## Sus scrofa Cyclin-dependent kinase 9 (CDK9)

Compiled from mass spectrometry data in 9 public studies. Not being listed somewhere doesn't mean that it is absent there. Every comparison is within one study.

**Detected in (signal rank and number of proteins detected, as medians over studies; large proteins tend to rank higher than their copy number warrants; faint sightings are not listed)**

- granulosa cells  rank 1300 of 4300 (1 study)
- pancreatic ductal organoids  rank 2200 of 8300 (1 study)
- pituitary gland  rank 2900 of 6400 (1 study)
- liver  rank 2800 of 5600 (1 study)
- duodenum  rank 2200 of 3500 (1 study)
- pancreas  rank 3100 of 6500 (2 studies, 3000 to 3200)
- lung  rank 3600 of 6100 (1 study)
- right ventricle  rank 3500 of 5000 (1 study)